**TMED4, Transmembrane p24 trafficking protein 4, Sus scrofa**

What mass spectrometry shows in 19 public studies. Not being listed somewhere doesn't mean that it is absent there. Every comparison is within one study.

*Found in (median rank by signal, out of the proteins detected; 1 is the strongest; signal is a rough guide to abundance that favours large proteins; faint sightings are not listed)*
• pituitary gland | #550 of 6400 (1 study)
• pancreatic ductal organoids | #670 of 8300 (1 study)
• pancreas | #1000 of 6500 (2 studies, 780 to 1200)
• articular cartilage | #350 of 520 (1 study)
• proximal colon | #1100 of 3500 (1 study)
• anterior pituitary cells | #1500 of 6400 (1 study)
• IPEC-J2 cells | #880 of 2000 (1 study)
• jejunum (Sus scrofa domesticus with Porcine epidemic diarrhea virus) | #700 of 1300 (1 study)
• IPEC-J2 cells (Sus scrofa with Salmonella enterica) | #970 of 2100 (1 study)
• liver | #1700 of 5600 (1 study)
• kidney | #1400 of 3300 (1 study)
• duodenum | #1500 of 3500 (1 study)
• longissimus dorsi muscle | #1900 of 5100 (1 study)
• stomach pylorus | #1600 of 3000 (1 study)
• lung | #2000 of 4600 (1 study)
• ileum | #1700 of 3300 (1 study)
• distal colon | #1700 of 3200 (1 study)
• jejunum | #1900 of 3500 (1 study)
• left atrium | #2400 of 5200 (1 study)
• right atrium | #2500 of 5200 (1 study)
• granulosa cells | #2400 of 3700 (2 studies, 1900 to 2900)
• right ventricle | #3100 of 5000 (1 study)
• caudate nucleus | #3100 of 5100 (1 study)
• endometrium | #3200 of 5100 (1 study)
• left ventricle | #3400 of 5000 (1 study)

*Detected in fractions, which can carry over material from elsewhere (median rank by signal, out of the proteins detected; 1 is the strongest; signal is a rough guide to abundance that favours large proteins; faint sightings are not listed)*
• gastric parietal cells, stimulation-associated vesicles | #550 of 2400 (1 study)